## Chlorocebus sabaeus LBR – Lamin B receptor

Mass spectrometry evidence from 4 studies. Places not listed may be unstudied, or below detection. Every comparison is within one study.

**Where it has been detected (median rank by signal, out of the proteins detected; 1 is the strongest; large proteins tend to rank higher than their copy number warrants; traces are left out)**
- COS-7 cells | rank 950 of 7900 (1 study)
- Vero E6 cells | rank 900 of 5100 (2 studies, 790 to 1000)
- Vero E6 cells (Chlorocebus sabaeus with Severe acute respiratory syndrome coronavirus 2) | rank 950 of 4400 (3 studies, 880 to 1600)